Protein abundance in untreated human A549 lung adenocarcinoma cells (rows 1–330 of 4632)

A549 is a widely used human lung adenocarcinoma cell line with epithelial, alveolar type II-like features. Here untreated cells, grown in standard medium as controls for a glucocorticoid experiment, were lysed whole and their proteins measured by label-free mass spectrometry.

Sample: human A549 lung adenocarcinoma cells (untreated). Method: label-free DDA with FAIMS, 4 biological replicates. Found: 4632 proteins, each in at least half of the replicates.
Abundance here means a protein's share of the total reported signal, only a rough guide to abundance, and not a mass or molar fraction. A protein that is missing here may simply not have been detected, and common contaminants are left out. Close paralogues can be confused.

  PKM – Pyruvate kinase PKM	2.5%
  ANXA2 – Annexin A2	2.5%
  ALDH1A1 – Aldehyde dehydrogenase 1A1	2.5%
  GAPDH – Glyceraldehyde-3-phosphate dehydrogenase	1.6%
  H4C1 – Histone H4	1.5%
  KRT18 – Keratin, type I cytoskeletal 18	1.4%
  KRT8 – Keratin, type II cytoskeletal 8	1.4%
  PLEC – Plectin	1.2%
  FLNA – Filamin-A	1.2%
  G6PD – Glucose-6-phosphate 1-dehydrogenase	1.1%
  PPIA – Peptidyl-prolyl cis-trans isomerase A	0.96%
  FLNB – Filamin-B	0.87%
  TKT – Transketolase	0.85%
  VIM – Vimentin	0.84%
  LDHA – L-lactate dehydrogenase A chain	0.83%
  AKR1B10 – Aldo-keto reductase family 1 member B10	0.82%
  EEF1A1 – Elongation factor 1-alpha 1	0.78%
  CSE1L – Exportin-2	0.77%
  ANXA1 – Annexin A1	0.77%
  PFN1 – Profilin-1	0.72%
  AKR1B1 – Aldo-keto reductase family 1 member B1	0.71%
  ENO1 – Alpha-enolase	0.7%
  ACTN4 – Alpha-actinin-4	0.69%
  AKR1C3 – Aldo-keto reductase family 1 member C3	0.61%
  AHNAK – Neuroblast differentiation-associated protein AHNAK	0.6%
  HSPA8 – Heat shock cognate 71 kDa protein	0.58%
  PRDX1 – Peroxiredoxin-1	0.54%
  MYH9 – Myosin-9	0.52%
  EEF2 – Elongation factor 2	0.5%
  HSPD1 – 60 kDa heat shock protein, mitochondrial	0.47%
  ALDOA – Fructose-bisphosphate aldolase A	0.46%
  PGD – 6-phosphogluconate dehydrogenase, decarboxylating	0.46%
  SPTBN1 – Spectrin beta chain, non-erythrocytic 1	0.42%
  UGDH – UDP-glucose 6-dehydrogenase	0.41%
  FASN – Fatty acid synthase	0.41%
  HSP90AA1 – Heat shock protein HSP 90-alpha	0.41%
  TXN – Thioredoxin	0.41%
  CLTC – Clathrin heavy chain 1	0.4%
  TPI1 – Triosephosphate isomerase	0.39%
  LDHB – L-lactate dehydrogenase B chain	0.38%
  PGK1 – Phosphoglycerate kinase 1	0.38%
  SPTAN1 – Spectrin alpha chain, non-erythrocytic 1	0.36%
  LMNA – Prelamin-A/C	0.36%
  NCL – Nucleolin	0.33%
  HNRNPA2B1 – Heterogeneous nuclear ribonucleoproteins A2/B1	0.31%
  VCP – Transitional endoplasmic reticulum ATPase	0.29%
  CFL1 – Cofilin-1	0.29%
  GPI – Glucose-6-phosphate isomerase	0.29%
  DYNC1H1 – Cytoplasmic dynein 1 heavy chain 1	0.29%
  NPM1 – Nucleophosmin	0.27%
  HSPA1B – Heat shock 70 kDa protein 1B	0.27%
  PRKDC – DNA-dependent protein kinase catalytic subunit	0.26%
  ACLY – ATP-citrate synthase	0.26%
  SMC2 – Structural maintenance of chromosomes protein 2	0.25%
  HSP90B1 – Endoplasmin	0.25%
  NQO1 – NAD(P)H dehydrogenase [quinone] 1	0.24%
  ATP5F1A – ATP synthase F(1) complex subunit alpha, mitochondrial	0.24%
  RPS9 – Small ribosomal subunit protein uS4	0.23%
  P4HB – Protein disulfide-isomerase	0.23%
  YWHAZ – 14-3-3 protein zeta/delta	0.23%
  HSPE1 – 10 kDa heat shock protein, mitochondrial	0.22%
  UCHL1 – Ubiquitin carboxyl-terminal hydrolase isozyme L1	0.22%
  HNRNPU – Heterogeneous nuclear ribonucleoprotein U	0.22%
  VCL – Vinculin	0.22%
  RPS3 – Small ribosomal subunit protein uS3	0.22%
  CBR1 – Carbonyl reductase [NADPH] 1	0.21%
  YWHAQ – 14-3-3 protein theta	0.21%
  RPSA – Small ribosomal subunit protein uS2	0.21%
  HSPA5 – Endoplasmic reticulum chaperone BiP	0.21%
  CDK1 – Cyclin-dependent kinase 1	0.2%
  YWHAE – 14-3-3 protein epsilon	0.2%
  LGALS1 – Galectin-1	0.2%
  LRPPRC – Leucine-rich PPR motif-containing protein, mitochondrial	0.2%
  ALDH3A1 – Aldehyde dehydrogenase, dimeric NADP-preferring	0.2%
  MDH2 – Malate dehydrogenase, mitochondrial	0.2%
  H2BC18 – Histone H2B type 2-F	0.2%
  TAGLN2 – Transgelin-2	0.19%
  HNRNPK – Heterogeneous nuclear ribonucleoprotein K	0.19%
  EEF1G – Elongation factor 1-gamma	0.19%
  ZNF638 – Zinc finger protein 638	0.19%
  MYOF – Myoferlin	0.19%
  HSP90AB1 – Heat shock protein HSP 90-beta	0.19%
  TUBB – Tubulin beta chain	0.19%
  ATP5F1B – ATP synthase F(1) complex subunit beta, mitochondrial	0.19%
  IQGAP1 – Ras GTPase-activating-like protein IQGAP1	0.18%
  DHX9 – ATP-dependent RNA helicase A	0.18%
  GSTP1 – Glutathione S-transferase P	0.18%
  PSMD11 – 26S proteasome non-ATPase regulatory subunit 11	0.17%
  RPL4 – Large ribosomal subunit protein uL4	0.17%
  CCT8 – T-complex protein 1 subunit theta	0.17%
  RPS27A – Ubiquitin-ribosomal protein eS31 fusion protein	0.17%
  RAN – GTP-binding nuclear protein Ran	0.17%
  RPL7 – Large ribosomal subunit protein uL30	0.17%
  AHCY – Adenosylhomocysteinase	0.17%
  PPIB – Peptidyl-prolyl cis-trans isomerase B	0.17%
  ANXA5 – Annexin A5	0.17%
  HNRNPC – Heterogeneous nuclear ribonucleoproteins C1/C2	0.16%
  AHNAK2 – Protein AHNAK2	0.16%
  SLC3A2 – Amino acid transporter heavy chain SLC3A2	0.16%
  RACK1 – Small ribosomal subunit protein RACK1	0.16%
  EIF3L – Eukaryotic translation initiation factor 3 subunit L	0.16%
  H2AC20 – Histone H2A type 2-C	0.15%
  AKR1C2 – Aldo-keto reductase family 1 member C2	0.15%
  TALDO1 – Transaldolase	0.15%
  RPS16 – Small ribosomal subunit protein uS9	0.15%
  XRCC5 – X-ray repair cross-complementing protein 5	0.15%
  STIP1 – Stress-induced-phosphoprotein 1	0.14%
  TXNRD1 – Thioredoxin reductase 1, cytoplasmic	0.14%
  HSPA9 – Stress-70 protein, mitochondrial	0.14%
  ATIC – Bifunctional purine biosynthesis protein ATIC	0.14%
  TLN1 – Talin-1	0.14%
  MSN – Moesin	0.14%
  NAMPT – Nicotinamide phosphoribosyltransferase	0.14%
  HNRNPA1 – Heterogeneous nuclear ribonucleoprotein A1	0.14%
  VDAC1 – Non-selective voltage-gated ion channel VDAC1	0.13%
  EEF1D – Elongation factor 1-delta	0.13%
  H2BC21 – Histone H2B type 2-E	0.13%
  PTBP1 – Polypyrimidine tract-binding protein 1	0.13%
  CCT6A – T-complex protein 1 subunit zeta	0.13%
  RPL6 – Large ribosomal subunit protein eL6	0.13%
  RPS3A – Small ribosomal subunit protein eS1	0.13%
  PDIA3 – Protein disulfide-isomerase A3	0.13%
  ITGB1 – Integrin beta-1	0.13%
  PRDX6 – Peroxiredoxin-6	0.13%
  ANXA4 – Annexin A4	0.13%
  SET – Protein SET	0.13%
  RPL3 – Large ribosomal subunit protein uL3	0.13%
  PCBP1 – Poly(rC)-binding protein 1	0.12%
  PABPC1 – Polyadenylate-binding protein 1	0.12%
  AP3B1 – AP-3 complex subunit beta-1	0.12%
  HNRNPL – Heterogeneous nuclear ribonucleoprotein L	0.12%
  ATP5PD – ATP synthase peripheral stalk subunit d, mitochondrial	0.12%
  CCT5 – T-complex protein 1 subunit epsilon	0.12%
  NPEPPS – Puromycin-sensitive aminopeptidase	0.12%
  AHCYL1 – S-adenosylhomocysteine hydrolase-like protein 1	0.12%
  KPNB1 – Importin subunit beta-1	0.12%
  HNRNPM – Heterogeneous nuclear ribonucleoprotein M	0.12%
  CCT7 – T-complex protein 1 subunit eta	0.12%
  GANAB – Neutral alpha-glucosidase AB	0.12%
  EIF4A1 – Eukaryotic initiation factor 4A-I	0.12%
  RPL10A – Large ribosomal subunit protein uL1	0.12%
  CCT2 – T-complex protein 1 subunit beta	0.12%
  EZR – Ezrin	0.12%
  MAP1B – Microtubule-associated protein 1B	0.12%
  CALR – Calreticulin	0.12%
  UBA1 – Ubiquitin-like modifier-activating enzyme 1	0.11%
  RPS25 – Small ribosomal subunit protein eS25	0.11%
  CCT3 – T-complex protein 1 subunit gamma	0.11%
  SND1 – Staphylococcal nuclease domain-containing protein 1	0.11%
  TUFM – Elongation factor Tu, mitochondrial	0.11%
  DPYSL2 – Dihydropyrimidinase-related protein 2	0.11%
  RPL7A – Large ribosomal subunit protein eL8	0.11%
  SNX6 – Sorting nexin-6	0.11%
  TCP1 – T-complex protein 1 subunit alpha	0.11%
  KRT7 – Keratin, type II cytoskeletal 7	0.11%
  RPS8 – Small ribosomal subunit protein eS8	0.1%
  RPS20 – Small ribosomal subunit protein uS10	0.1%
  RPS11 – Small ribosomal subunit protein uS17	0.1%
  CANX – Calnexin	0.1%
  PDIA6 – Protein disulfide-isomerase A6	0.1%
  KYNU – Kynureninase	0.1%
  FSCN1 – Fascin	0.1%
  GCN1 – Stalled ribosome sensor GCN1	0.1%
  PCNA – Proliferating cell nuclear antigen	0.1%
  XRCC6 – X-ray repair cross-complementing protein 6	0.1%
  HSPA4 – Heat shock 70 kDa protein 4	0.1%
  VDAC2 – Non-selective voltage-gated ion channel VDAC2	0.1%
  EIF5A – Eukaryotic translation initiation factor 5A-1	0.1%
  PSAT1 – Phosphoserine aminotransferase	0.1%
  GDI2 – Rab GDP dissociation inhibitor beta	0.1%
  PA2G4 – Proliferation-associated protein 2G4	0.1%
  RPS13 – Small ribosomal subunit protein uS15	0.1%
  RPS2 – Small ribosomal subunit protein uS5	0.1%
  CCT4 – T-complex protein 1 subunit delta	0.1%
  LDLR – Low-density lipoprotein receptor	0.1%
  PFKP – ATP-dependent 6-phosphofructokinase, platelet type	0.099%
  RPS4X – Small ribosomal subunit protein eS4, X isoform	0.099%
  CENPE – Centromere-associated protein E	0.098%
  WDR1 – WD repeat-containing protein 1	0.098%
  PGAM1 – Phosphoglycerate mutase 1	0.097%
  ACTN1 – Alpha-actinin-1	0.097%
  RPL12 – Large ribosomal subunit protein uL11	0.096%
  SF3B1 – Splicing factor 3B subunit 1	0.095%
  MTHFD1 – C-1-tetrahydrofolate synthase, cytoplasmic	0.095%
  RPL8 – Large ribosomal subunit protein uL2	0.094%
  PDIA4 – Protein disulfide-isomerase A4	0.094%
  GOT2 – Aspartate aminotransferase, mitochondrial	0.094%
  RPL5 – Large ribosomal subunit protein uL18	0.093%
  ENO2 – Gamma-enolase	0.093%
  DDX5 – Probable ATP-dependent RNA helicase DDX5	0.093%
  KRT19 – Keratin, type I cytoskeletal 19	0.092%
  ACTA2 – Actin, aortic smooth muscle	0.091%
  NUP205 – Nuclear pore complex protein Nup205	0.091%
  RPL27 – Large ribosomal subunit protein eL27	0.09%
  PLS3 – Plastin-3	0.089%
  CLIC1 – Chloride intracellular channel protein 1	0.089%
  C1QBP – Complement component 1 Q subcomponent-binding protein, mitochondrial	0.088%
  MYO1C – Unconventional myosin-Ic	0.088%
  RPS19 – Small ribosomal subunit protein eS19	0.088%
  NME1 – Nucleoside diphosphate kinase A	0.088%
  RPL13 – Large ribosomal subunit protein eL13	0.087%
  SNRNP200 – U5 small nuclear ribonucleoprotein 200 kDa helicase	0.087%
  TARS1 – Threonine--tRNA ligase 1, cytoplasmic	0.087%
  RPL24 – Large ribosomal subunit protein eL24	0.087%
  SOD1 – Superoxide dismutase [Cu-Zn]	0.086%
  HSPB1 – Heat shock protein beta-1	0.086%
  RPN1 – Dolichyl-diphosphooligosaccharide--protein glycosyltransferase subunit 1	0.086%
  H3C15 – Histone H3.2	0.086%
  RPS18 – Small ribosomal subunit protein uS13	0.086%
  HSPH1 – Heat shock protein 105 kDa	0.086%
  EPRS1 – Bifunctional glutamate/proline--tRNA ligase	0.085%
  CAPN2 – Calpain-2 catalytic subunit	0.084%
  HADHA – Trifunctional enzyme subunit alpha, mitochondrial	0.084%
  PRPF8 – Pre-mRNA-processing-splicing factor 8	0.084%
  PRDX5 – Peroxiredoxin-5, mitochondrial	0.084%
  TGM2 – Protein-glutamine gamma-glutamyltransferase 2	0.083%
  PHB1 – Prohibitin 1	0.083%
  RPS17 – Small ribosomal subunit protein eS17	0.083%
  PYGB – Glycogen phosphorylase, brain form	0.083%
  MATR3 – Matrin-3	0.082%
  SFPQ – Splicing factor, proline- and glutamine-rich	0.082%
  LRRC59 – Leucine-rich repeat-containing protein 59	0.081%
  RPLP0 – Large ribosomal subunit protein uL10	0.081%
  TUBB2A – Tubulin beta-2A chain	0.081%
  S100A4 – Protein S100-A4	0.08%
  COTL1 – Coactosin-like protein	0.08%
  GTF3C5 – General transcription factor 3C polypeptide 5	0.08%
  RPL18 – Large ribosomal subunit protein eL18	0.079%
  RPS12 – Small ribosomal subunit protein eS12	0.079%
  MCM2 – DNA replication licensing factor MCM2	0.078%
  CAND1 – Cullin-associated NEDD8-dissociated protein 1	0.078%
  TFRC – Transferrin receptor protein 1	0.078%
  DDX3X – ATP-dependent RNA helicase DDX3X	0.078%
  RPL27A – Large ribosomal subunit protein uL15	0.078%
  CTSD – Cathepsin D	0.078%
  PARK7 – Parkinson disease protein 7	0.077%
  YWHAB – 14-3-3 protein beta/alpha	0.076%
  S100A11 – Protein S100-A11	0.076%
  PSME3 – Proteasome activator complex subunit 3	0.076%
  EIF3A – Eukaryotic translation initiation factor 3 subunit A	0.076%
  PPA1 – Inorganic pyrophosphatase	0.075%
  EPHX1 – Epoxide hydrolase 1	0.075%
  RPL23A – Large ribosomal subunit protein uL23	0.075%
  MYL6 – Myosin light polypeptide 6	0.074%
  U2AF1 – Splicing factor U2AF 35 kDa subunit	0.074%
  RPS10 – Small ribosomal subunit protein eS10	0.074%
  PDCD6IP – Programmed cell death 6-interacting protein	0.074%
  PRDX3 – Thioredoxin-dependent peroxide reductase, mitochondrial	0.074%
  MYO1B – Unconventional myosin-Ib	0.074%
  SYNCRIP – Heterogeneous nuclear ribonucleoprotein Q	0.072%
  ILF3 – Interleukin enhancer-binding factor 3	0.072%
  DHX15 – ATP-dependent RNA helicase DHX15	0.072%
  ACTR3 – Actin-related protein 3	0.072%
  TUBB3 – Tubulin beta-3 chain	0.071%
  SF3B3 – Splicing factor 3B subunit 3	0.071%
  RPL9 – Large ribosomal subunit protein uL6	0.07%
  RNH1 – Ribonuclease inhibitor	0.07%
  TSNAX – Translin-associated protein X	0.07%
  PRKCSH – Glucosidase 2 subunit beta	0.07%
  IARS1 – Isoleucine--tRNA ligase, cytoplasmic	0.07%
  RPS7 – Small ribosomal subunit protein eS7	0.069%
  RPS5 – Small ribosomal subunit protein uS7	0.069%
  RARS1 – Arginine--tRNA ligase, cytoplasmic	0.069%
  G3BP1 – Ras GTPase-activating protein-binding protein 1	0.069%
  RPL22 – Large ribosomal subunit protein eL22	0.069%
  RPL17 – Large ribosomal subunit protein uL22	0.068%
  VPS35 – Vacuolar protein sorting-associated protein 35	0.068%
  EFTUD2 – 116 kDa U5 small nuclear ribonucleoprotein component	0.068%
  EEF1B2 – Elongation factor 1-beta	0.068%
  TRIM28 – Transcription intermediary factor 1-beta	0.068%
  PPP2R1A – Serine/threonine-protein phosphatase 2A 65 kDa regulatory subunit A alpha isoform	0.067%
  COPA – Coatomer subunit alpha	0.067%
  MIF – Macrophage migration inhibitory factor	0.066%
  KPNA2 – Importin subunit alpha-1	0.066%
  MDH1 – Malate dehydrogenase, cytoplasmic	0.065%
  PHB2 – Prohibitin-2	0.065%
  CAVIN1 – Caveolae-associated protein 1	0.064%
  PEBP1 – Phosphatidylethanolamine-binding protein 1	0.064%
  RPL11 – Large ribosomal subunit protein uL5	0.064%
  GSR – Glutathione reductase, mitochondrial	0.064%
  DSTN – Destrin	0.064%
  RPL15 – Large ribosomal subunit protein eL15	0.064%
  XPO1 – Exportin-1	0.063%
  RPL23 – Large ribosomal subunit protein uL14	0.063%
  DDB1 – DNA damage-binding protein 1	0.062%
  MYO15B – Unconventional myosin-XVB	0.062%
  RFC4 – Replication factor C subunit 4	0.062%
  IMMT – MICOS complex subunit MIC60	0.062%
  PSMA7 – Proteasome subunit alpha type-7	0.062%
  MVP – Major vault protein	0.061%
  EHD2 – EH domain-containing protein 2	0.061%
  CRNKL1 – Crooked neck-like protein 1	0.061%
  DDX17 – Probable ATP-dependent RNA helicase DDX17	0.061%
  AARS1 – Alanine--tRNA ligase, cytoplasmic	0.061%
  APMAP – Adipocyte plasma membrane-associated protein	0.061%
  SSB – Lupus La protein	0.06%
  DDX21 – Nucleolar RNA helicase 2	0.06%
  PSMA6 – Proteasome subunit alpha type-6	0.06%
  CAP1 – Adenylyl cyclase-associated protein 1	0.06%
  LAP3 – Cytosol aminopeptidase	0.06%
  FLII – Protein flightless-1 homolog	0.06%
  ANXA3 – Annexin A3	0.059%
  EIF3C – Eukaryotic translation initiation factor 3 subunit C	0.059%
  YWHAG – 14-3-3 protein gamma	0.059%
  BLVRB – Flavin reductase (NADPH)	0.059%
  RPL14 – Large ribosomal subunit protein eL14	0.059%
  DARS1 – Aspartate--tRNA ligase, cytoplasmic	0.059%
  LTA4H – Leukotriene A-4 hydrolase	0.058%
  PTPN11 – Tyrosine-protein phosphatase non-receptor type 11	0.057%
  DDX1 – ATP-dependent RNA helicase DDX1	0.057%
  GARS1 – Glycine--tRNA ligase	0.057%
  EIF4A3 – Eukaryotic initiation factor 4A-III	0.057%
  MAPRE1 – Microtubule-associated protein RP/EB family member 1	0.057%
  EIF3B – Eukaryotic translation initiation factor 3 subunit B	0.057%
  PDLIM1 – PDZ and LIM domain protein 1	0.056%
  HNRNPR – Heterogeneous nuclear ribonucleoprotein R	0.056%
  RCN1 – Reticulocalbin-1	0.056%
  FKBP4 – Peptidyl-prolyl cis-trans isomerase FKBP4	0.056%
  RPS21 – Small ribosomal subunit protein eS21	0.056%
  TMPO – Lamina-associated polypeptide 2, isoform alpha	0.055%
  PSMD2 – 26S proteasome non-ATPase regulatory subunit 2	0.055%
  CAD – Multifunctional protein CAD	0.055%
  UBR4 – E3 ubiquitin-protein ligase UBR4	0.055%
  ATP2A2 – Sarcoplasmic/endoplasmic reticulum calcium ATPase 2	0.055%
  HNRNPA3 – Heterogeneous nuclear ribonucleoprotein A3	0.055%
  TPM4 – Tropomyosin alpha-4 chain	0.054%
  H2AZ2 – Histone H2A.V	0.054%
  CAPNS1 – Calpain small subunit 1	0.054%
  IDH1 – Isocitrate dehydrogenase [NADP] cytoplasmic	0.054%
  MCM7 – DNA replication licensing factor MCM7	0.054%

Glycolytic enzymes (PKM, GAPDH, LDHA, ENO1) and the simple-epithelial keratins KRT8 and KRT18 are among the most abundant proteins, as expected for a carcinoma line. Aldehyde dehydrogenase ALDH1A1, the aldo-keto reductases AKR1B10, AKR1B1 and AKR1C3, and pentose-phosphate enzymes (G6PD, TKT, PGD) also rank near the top; these are NRF2-responsive detoxification and NADPH-producing enzymes that this line is known to express at high levels. The values are each protein's percentage share of the total measured signal, not absolute amounts, and the replicates are wells of a single cell line rather than independent individuals.